Polar metabolites in microglia sorted from 1-year-old Cx3cr1-creERT2 RISP heterozygous mice

Microglia were sorted by their fluorescent reporters from the CNS of 1-year-old mice carrying a tamoxifen-inducible, microglia-targeted Cre and one floxed copy of the gene for RISP, the Rieske iron-sulfur subunit of mitochondrial complex III. The mice were fed tamoxifen chow for three weeks from eight weeks of age, so these cells keep one working RISP allele and serve as controls for the full knockout. Cells were extracted directly in 80% acetonitrile and analysed by hydrophilic interaction chromatography with mass spectrometry, measuring small polar metabolites.

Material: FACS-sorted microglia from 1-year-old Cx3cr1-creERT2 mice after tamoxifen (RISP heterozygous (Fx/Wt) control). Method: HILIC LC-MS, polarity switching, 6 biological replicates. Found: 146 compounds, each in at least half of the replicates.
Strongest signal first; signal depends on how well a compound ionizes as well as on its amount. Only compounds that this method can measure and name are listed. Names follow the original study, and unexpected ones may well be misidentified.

- Choline
- Spermidine
- Creatine
- Spermine
- Taurine
- Lactic acid
- Carnitine
- Betaine
- Histidine
- Proline
- Leucine or Isoleucine or Norleucine
- Glutathione
- Glutamine
- Phosphocholine
- Glutamic acid
- Succinic acid
- Pyroglutamic acid
- Aspartic acid
- Dehydroascorbic acid
- Glutaconic acid
- Galactose or Glucose
- Arginine
- 3-Hydroxypropanoic acid
- Hydroxy-1-pyrroline-5-carboxylic acid
- Phosphocreatine
- Galactonic acid or Gluconic acid
- Creatinine
- Serine
- N-Acetylaspartic acid
- Hypoxanthine
- Fructose or Mannose
- GABA
- Acetylcholine
- Alanine
- Citric acid or Isocitric acid
- Deoxycarnitine
- Phenylalanine
- CAR 2:0
- Pyruvic acid
- Homoserine or Threonine or Allothreonine
- Lysine
- Valine or Norvaline
- Citramalic acid
- Tyrosine
- Malonic acid
- Hydroxyproline or 5-Aminolevulinic acid
- ATP or dGTP
- Xanthine
- Hexitol
- Guanidine
- Histamine
- 2-Hydroxyglutaric acid
- Malic acid
- Ornithine
- beta-Alanine
- Methionine
- Glutathione disulfide
- Glycine
- Mesaconic acid
- Arabinono-1,4-lactone
- Itaconic acid
- Ascorbic acid
- Hexosamine
- Asparagine
- Tryptophan
- Glyceric acid
- ADP or dGDP
- Citraconic acid
- Carbamoyl phosphate
- Fructose 6-phosphate or Glucose 1-phosphate or Glucose 6-phosphate
- Maleic acid
- Allantoin
- Fumaric acid
- Guanidoacetic acid
- 2-Oxoglutaric acid
- Methylmalonic acid
- Citrulline
- Sarcosine
- Uric acid
- Aconitic acid
- Adenosine
- Dimethylglycine
- Methylglyoxal
- AMP or dGMP
- Thiamine
- Cysteine
- Pentitol
- Glycerol 2-phosphate or Glycerol 3-phosphate
- 4-Hydroxybutyric acid
- N-Acetylgalactosamine or N-Acetylglucosamine
- N-Acetylserine or O-Acetylserine
- N1-Acetylspermine
- Imidazoleacetic acid
- Pantothenic acid
- Mevalonic acid
- S-Adenosylmethionine
- N1-Acetylspermidine or N8-Acetylspermidine
- UDP-N-acetylgalactosamine or UDP-N-acetylglucosamine
- N-Acetylmannosamine
- Glucuronolactone
- Kynurenine
- NAD+
- Cytosine
- IMP
- 2-Phosphoglyceric acid or 3-Phosphoglyceric acid
- Pseudouridine
- Cystine
- 3-Hydroxyphenylacetic acid or 4-Hydroxyphenylacetic acid
- Putrescine
- Guanine
- Argininosuccinic acid
- gamma-Glutamylcysteine
- GTP
- NADP+
- 3-Methylguanine or 7-Methylguanine
- Hexosamine phosphate
- Thymidine
- CMP
- Anandamide
- Phosphoserine
- CDP-choline
- NG-Monomethyl-L-arginine
- Uridine
- GMP
- Fructose 1,6-bisphosphate or Fructose 2,6-bisphosphate
- Kynurenic acid
- Dihydroorotic acid
- Sedoheptulose
- Sedoheptulose 7-phosphate
- N-Acetylglucosamine 1-phosphate or N-Acetylglucosamine 6-phosphate
- Inosine
- Deoxyadenosine
- cCMP
- Cytidine
- GDP
- Cystathionine
- UTP
- 6-Phosphogluconic acid
- S-Sulfocysteine
- Thiamine phosphate
- Nicotinamide riboside
- Thiamine diphosphate
- UDP
- Agmatine
- CTP
- XMP

Choline, the polyamines spermidine and spermine, creatine and taurine are the most prominent signals, with lactate, carnitine and betaine following. Glutathione and many amino acids also rank high, as expected for a polar extract of living cells. Each extract came from only about 100,000 sorted cells, so low-abundance metabolites sit close to the detection limit, and sorting stress may have altered labile metabolites such as nucleotide triphosphates.